PEPCK (Phosphoenolpyruvate carboxykinase (ATP)), Plasmodium falciparum

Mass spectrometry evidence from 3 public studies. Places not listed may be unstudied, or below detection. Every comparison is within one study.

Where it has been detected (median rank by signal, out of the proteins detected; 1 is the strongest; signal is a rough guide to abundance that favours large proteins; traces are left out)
- ookinetes  no. 720 of 1400 (1 study)
- gametocytes  no. 950 of 2400 (1 study)

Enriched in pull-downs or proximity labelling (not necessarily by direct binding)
- PfSAMS-GFP-BirA pull-down vs wild-type NF54 control pull-down [streptavidin pull-downs from schizont-stage Plasmodium falciparum NF54 parasites cultured in human erythrocytes]: quantified only in PfSAMS BioID (n=3)